**Protein composition of blood plasma from uninfected haptoglobin-knockout mice (rows 1–110 of 883)**

Mice lacking haptoglobin, the plasma protein that captures free haemoglobin, were bred on a C57BL/6 background. Tail-tip blood from uninfected animals was spun to plasma and profiled by label-free DIA mass spectrometry.

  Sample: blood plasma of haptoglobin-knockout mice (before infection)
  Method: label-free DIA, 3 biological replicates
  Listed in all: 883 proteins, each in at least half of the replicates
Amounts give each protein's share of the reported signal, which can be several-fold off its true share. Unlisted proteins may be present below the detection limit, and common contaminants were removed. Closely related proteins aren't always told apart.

{"Rank": 1, "Symbol": "Alb", "Name": "Albumin", "Abundance (%)": 31}
{"Rank": 2, "Symbol": "Apoa1", "Name": "Apolipoprotein A-I", "Abundance (%)": 9.6}
{"Rank": 3, "Symbol": "Hbb-bs", "Name": "Beta-globin", "Abundance (%)": 5}
{"Rank": 4, "Symbol": "Serpina1b", "Name": "Alpha-1-antitrypsin 1-2", "Abundance (%)": 4}
{"Rank": 5, "Symbol": "Hba", "Name": "Hemoglobin subunit alpha", "Abundance (%)": 4}
{"Rank": 6, "Symbol": "Pzp", "Name": "Pregnancy zone protein", "Abundance (%)": 3.6}
{"Rank": 7, "Symbol": "Tf", "Name": "Serotransferrin", "Abundance (%)": 3.3}
{"Rank": 8, "Symbol": "Hpx", "Name": "Hemopexin", "Abundance (%)": 2.7}
{"Rank": 9, "Symbol": "Serpina1a", "Name": "Alpha-1-antitrypsin 1-1", "Abundance (%)": 2}
{"Rank": 10, "Symbol": "C3", "Name": "Complement C3", "Abundance (%)": 2}
{"Rank": 11, "Symbol": "Ttr", "Name": "Transthyretin", "Abundance (%)": 1.7}
{"Rank": 12, "Symbol": "Mug1", "Name": "Murinoglobulin-1", "Abundance (%)": 1.6}
{"Rank": 13, "Symbol": "Fgg", "Name": "Fibrinogen gamma chain", "Abundance (%)": 1.5}
{"Rank": 14, "Symbol": "Fgb", "Name": "Fibrinogen beta chain", "Abundance (%)": 1.4}
{"Rank": 15, "Symbol": "Serpina1d", "Name": "Alpha-1-antitrypsin 1-4", "Abundance (%)": 1.4}
{"Rank": 16, "Symbol": "Apoe", "Name": "Apolipoprotein E", "Abundance (%)": 1.3}
{"Rank": 17, "Symbol": "Fga", "Name": "Fibrinogen alpha chain", "Abundance (%)": 1.2}
{"Rank": 18, "Symbol": "Serpina3k", "Name": "Serine protease inhibitor A3K", "Abundance (%)": 1.1}
{"Rank": 19, "Symbol": "Ces1c", "Name": "Carboxylesterase 1C", "Abundance (%)": 0.83}
{"Rank": 20, "Symbol": "Kng2", "Name": "HMW kininogen-II", "Abundance (%)": 0.79}
{"Rank": 21, "Symbol": "Apoc1", "Name": "Apolipoprotein C-I", "Abundance (%)": 0.78}
{"Rank": 22, "Symbol": "Serpinc1", "Name": "Antithrombin-III", "Abundance (%)": 0.77}
{"Rank": 23, "Symbol": "Kng1", "Name": "Kininogen-1", "Abundance (%)": 0.73}
{"Rank": 24, "Symbol": "Plg", "Name": "Plasminogen", "Abundance (%)": 0.72}
{"Rank": 25, "Symbol": "Apoh", "Name": "Beta-2-glycoprotein 1", "Abundance (%)": 0.71}
{"Rank": 26, "Symbol": "Gc", "Name": "Vitamin D-binding protein", "Abundance (%)": 0.68}
{"Rank": 27, "Symbol": "Hrg", "Name": "Histidine-rich glycoprotein", "Abundance (%)": 0.45}
{"Rank": 28, "Symbol": "Cp", "Name": "Ceruloplasmin", "Abundance (%)": 0.44}
{"Rank": 29, "Symbol": "Ahsg", "Name": "Alpha-2-HS-glycoprotein", "Abundance (%)": 0.39}
{"Rank": 30, "Symbol": "Cfh", "Name": "Complement factor H", "Abundance (%)": 0.36}
{"Rank": 31, "Symbol": "Serpinf2", "Name": "Alpha-2-antiplasmin", "Abundance (%)": 0.35}
{"Rank": 32, "Symbol": "Fetub", "Name": "Fetuin-B", "Abundance (%)": 0.33}
{"Rank": 33, "Symbol": "Gsn", "Name": "Gelsolin", "Abundance (%)": 0.33}
{"Rank": 34, "Symbol": "Itih4", "Name": "Inter alpha-trypsin inhibitor, heavy chain 4", "Abundance (%)": 0.32}
{"Rank": 35, "Symbol": "Fn1", "Name": "Fibronectin", "Abundance (%)": 0.31}
{"Rank": 36, "Symbol": "Serpina1e", "Name": "Alpha-1-antitrypsin 1-5", "Abundance (%)": 0.31}
{"Rank": 37, "Symbol": "Apoa4", "Name": "Apolipoprotein A-IV", "Abundance (%)": 0.27}
{"Rank": 38, "Symbol": "F2", "Name": "Prothrombin", "Abundance (%)": 0.27}
{"Rank": 39, "Symbol": "H2-Q8", "Name": "H-2 class I histocompatibility antigen, Q8 alpha chain", "Abundance (%)": 0.25}
{"Rank": 40, "Symbol": "Ighm", "Name": "Immunoglobulin heavy constant mu", "Abundance (%)": 0.24}
{"Rank": 41, "Symbol": "H2-Q10", "Name": "H-2 class I histocompatibility antigen, Q10 alpha chain", "Abundance (%)": 0.23}
{"Rank": 42, "Symbol": "Cfb", "Name": "Complement factor B", "Abundance (%)": 0.22}
{"Rank": 43, "Symbol": "Igha", "Name": "Immunoglobulin heavy constant alpha", "Abundance (%)": 0.21}
{"Rank": 44, "Symbol": "Serping1", "Name": "Plasma protease C1 inhibitor", "Abundance (%)": 0.21}
{"Rank": 45, "Symbol": "Cpn2", "Name": "Carboxypeptidase N subunit 2", "Abundance (%)": 0.2}
{"Rank": 46, "Symbol": "Apoc3", "Name": "Apolipoprotein C-III", "Abundance (%)": 0.2}
{"Rank": 47, "Symbol": "Rbp4", "Name": "Retinol-binding protein 4", "Abundance (%)": 0.2}
{"Rank": 48, "Symbol": "Gpld1", "Name": "Phosphatidylinositol-glycan-specific phospholipase D", "Abundance (%)": 0.19}
{"Rank": 49, "Symbol": "Serpina3m", "Name": "Serine protease inhibitor A3M", "Abundance (%)": 0.18}
{"Rank": 50, "Symbol": "Inhca", "Name": "Inhibitor of carbonic anhydrase", "Abundance (%)": 0.18}
{"Rank": 51, "Symbol": "Cfi", "Name": "Complement factor I", "Abundance (%)": 0.18}
{"Rank": 52, "Symbol": "Lum", "Name": "Lumican", "Abundance (%)": 0.17}
{"Rank": 53, "Symbol": "Lifr", "Name": "Leukemia inhibitory factor receptor", "Abundance (%)": 0.16}
{"Rank": 54, "Symbol": "Clu", "Name": "Clusterin", "Abundance (%)": 0.15}
{"Rank": 55, "Symbol": "Ambp", "Name": "Protein AMBP", "Abundance (%)": 0.15}
{"Rank": 56, "Symbol": "C4bpa", "Name": "C4b-binding protein", "Abundance (%)": 0.15}
{"Rank": 57, "Symbol": "B2m", "Name": "Beta-2-microglobulin", "Abundance (%)": 0.14}
{"Rank": 58, "Symbol": "Cfd", "Name": "Complement factor D", "Abundance (%)": 0.14}
{"Rank": 59, "Symbol": "Apoc2", "Name": "Apolipoprotein C-II", "Abundance (%)": 0.14}
{"Rank": 60, "Symbol": "Apoc4", "Name": "Apolipoprotein C-IV", "Abundance (%)": 0.14}
{"Rank": 61, "Symbol": "Itih2", "Name": "Inter-alpha-trypsin inhibitor heavy chain H2", "Abundance (%)": 0.13}
{"Rank": 62, "Symbol": "C8a", "Name": "Complement component C8 alpha chain", "Abundance (%)": 0.13}
{"Rank": 63, "Symbol": "Apob", "Name": "Apolipoprotein B-100", "Abundance (%)": 0.13}
{"Rank": 64, "Symbol": "Vtn", "Name": "Vitronectin", "Abundance (%)": 0.13}
{"Rank": 65, "Symbol": "Ighg1", "Name": "Ig gamma-1 chain C region, membrane-bound form", "Abundance (%)": 0.12}
{"Rank": 66, "Symbol": "Qsox1", "Name": "Sulfhydryl oxidase 1", "Abundance (%)": 0.11}
{"Rank": 67, "Symbol": "C4b", "Name": "Complement C4-B", "Abundance (%)": 0.11}
{"Rank": 68, "Symbol": "Gpx5", "Name": "Epididymal secretory glutathione peroxidase", "Abundance (%)": 0.11}
{"Rank": 69, "Symbol": "Cpn1", "Name": "Carboxypeptidase N catalytic chain", "Abundance (%)": 0.11}
{"Rank": 70, "Symbol": "Apom", "Name": "Apolipoprotein M", "Abundance (%)": 0.1}
{"Rank": 71, "Symbol": "Klkb1", "Name": "Plasma kallikrein", "Abundance (%)": 0.1}
{"Rank": 72, "Symbol": "Afm", "Name": "Afamin", "Abundance (%)": 0.1}
{"Rank": 73, "Symbol": "Serpina3n", "Name": "Serine protease inhibitor A3N", "Abundance (%)": 0.098}
{"Rank": 74, "Symbol": "Cfhr2", "Name": "Complement factor H-related 2", "Abundance (%)": 0.097}
{"Rank": 75, "Symbol": "Apoa2", "Name": "Apolipoprotein A-II", "Abundance (%)": 0.097}
{"Rank": 76, "Symbol": "Gpx3", "Name": "Glutathione peroxidase 3", "Abundance (%)": 0.096}
{"Rank": 77, "Symbol": "Serpind1", "Name": "Heparin cofactor 2", "Abundance (%)": 0.095}
{"Rank": 78, "Symbol": "Itih1", "Name": "Inter-alpha-trypsin inhibitor heavy chain H1", "Abundance (%)": 0.091}
{"Rank": 79, "Symbol": "Ighg2b", "Name": "Immunoglobulin heavy constant gamma 2B", "Abundance (%)": 0.09}
{"Rank": 80, "Symbol": "Serpina6", "Name": "Corticosteroid-binding globulin", "Abundance (%)": 0.089}
{"Rank": 81, "Symbol": "F10", "Name": "Coagulation factor X", "Abundance (%)": 0.085}
{"Rank": 82, "Symbol": "C8g", "Name": "Complement component C8 gamma chain", "Abundance (%)": 0.08}
{"Rank": 83, "Symbol": "Cpb2", "Name": "Carboxypeptidase B2", "Abundance (%)": 0.08}
{"Rank": 84, "Symbol": "C9", "Name": "Complement component C9", "Abundance (%)": 0.079}
{"Rank": 85, "Symbol": "Pon1", "Name": "Serum paraoxonase/arylesterase 1", "Abundance (%)": 0.075}
{"Rank": 86, "Symbol": "C5", "Name": "Complement C5", "Abundance (%)": 0.075}
{"Rank": 87, "Symbol": "Itih3", "Name": "Inter-alpha-trypsin inhibitor heavy chain H3", "Abundance (%)": 0.075}
{"Rank": 88, "Symbol": "Azgp1", "Name": "Zinc-alpha-2-glycoprotein", "Abundance (%)": 0.075}
{"Rank": 89, "Symbol": "Actc1", "Name": "Actin, alpha cardiac muscle 1", "Abundance (%)": 0.073}
{"Rank": 90, "Symbol": "Pglyrp2", "Name": "N-acetylmuramoyl-L-alanine amidase", "Abundance (%)": 0.071}
{"Rank": 91, "Symbol": "Il1rap", "Name": "Interleukin-1 receptor accessory protein", "Abundance (%)": 0.071}
{"Rank": 92, "Symbol": "Ca2", "Name": "Carbonic anhydrase 2", "Abundance (%)": 0.065}
{"Rank": 93, "Symbol": "Igkv6-14", "Name": "Immunoglobulin kappa variable 6-14", "Abundance (%)": 0.065}
{"Rank": 94, "Symbol": "Igkv1-122", "Name": "Immunoglobulin kappa chain variable 1-122", "Abundance (%)": 0.065}
{"Rank": 95, "Symbol": "Ighg3", "Name": "Ig gamma-3 chain C region", "Abundance (%)": 0.063}
{"Rank": 96, "Symbol": "F12", "Name": "Coagulation factor XII", "Abundance (%)": 0.062}
{"Rank": 97, "Symbol": "Mbl2", "Name": "Mannose-binding protein C", "Abundance (%)": 0.062}
{"Rank": 98, "Symbol": "Serpina10", "Name": "Protein Z-dependent protease inhibitor", "Abundance (%)": 0.061}
{"Rank": 99, "Symbol": "Ighv1-31", "Name": "Immunoglobulin heavy variable 1-31", "Abundance (%)": 0.061}
{"Rank": 100, "Symbol": "C8b", "Name": "Complement component C8 beta chain", "Abundance (%)": 0.06}
{"Rank": 101, "Symbol": "Orm1", "Name": "Alpha-1-acid glycoprotein 1", "Abundance (%)": 0.057}
{"Rank": 102, "Symbol": "Mbl1", "Name": "Mannose-binding protein A", "Abundance (%)": 0.053}
{"Rank": 103, "Symbol": "Agt", "Name": "Angiotensinogen", "Abundance (%)": 0.053}
{"Rank": 104, "Symbol": "Ecm1", "Name": "Extracellular matrix protein 1", "Abundance (%)": 0.051}
{"Rank": 105, "Symbol": "F13a1", "Name": "Coagulation factor XIII A chain", "Abundance (%)": 0.049}
{"Rank": 106, "Symbol": "C1qb", "Name": "Complement C1q subcomponent subunit B", "Abundance (%)": 0.048}
{"Rank": 107, "Symbol": "Cfp", "Name": "Properdin", "Abundance (%)": 0.047}
{"Rank": 108, "Symbol": "Prdx2", "Name": "Peroxiredoxin-2", "Abundance (%)": 0.046}
{"Rank": 109, "Symbol": "Actb/Actg1", "Name": "Actin, cytoplasmic 1", "Abundance (%)": 0.046}
{"Rank": 110, "Symbol": "Mgam", "Name": "Maltase-glucoamylase", "Abundance (%)": 0.045}

The list is led by albumin, apolipoprotein A-I, haemoglobin chains, alpha-1-antitrypsin paralogues, transferrin and hemopexin. Hemopexin, which scavenges free haem, ranks near the top. The high haemoglobin share likely reflects lysis of red cells in small tail-tip samples.